Title: phospholipase, patatin family protein (TGGT1_232600) in Toxoplasma gondii

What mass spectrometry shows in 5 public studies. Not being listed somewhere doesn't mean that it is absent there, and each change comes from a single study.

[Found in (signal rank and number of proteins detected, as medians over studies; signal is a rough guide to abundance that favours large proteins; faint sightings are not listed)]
  tachyzoites  no. 420 of 4400 (3 studies, 300 to 470)
  cultured cells  no. 370 of 2600 (1 study)

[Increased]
  Toxoplasma gondii infection vs uninfected [cultured human cells]: quantified only in infected (n=6)